**Staphylococcus aureus SAUSA300_2133 (Transporter gate domain protein)**

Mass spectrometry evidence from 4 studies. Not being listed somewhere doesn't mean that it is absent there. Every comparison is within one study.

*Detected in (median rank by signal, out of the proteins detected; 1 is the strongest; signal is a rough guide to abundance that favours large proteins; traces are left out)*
cultured cells | rank 910 of 1500 (2 studies, 660 to 1200)

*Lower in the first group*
cells of Staphylococcus aureus USA300 LAC grown in TSB; 6 h vs 3 h of growth: 1.5× (n=4)
cells of Staphylococcus aureus USA300 LAC grown in TSB; 16 h vs 3 h of growth: 2.3× (n=4)
Staphylococcus aureus USA300 JE2 cultures in BHI broth; cefazolin (16 µg/mL) vs untreated: 4.5× (n=3)

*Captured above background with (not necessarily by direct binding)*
Staphylococcus aureus USA300 Lac (JE2) cells, UV-irradiated, biotin-clicked and streptavidin-enriched; 3 µM L15 probe vs DMSO: 2.9× (n=4)
Staphylococcus aureus USA300 Lac (JE2) cells, UV-irradiated, biotin-clicked and streptavidin-enriched; 6 µM L15 probe vs DMSO: 3.5× (n=4)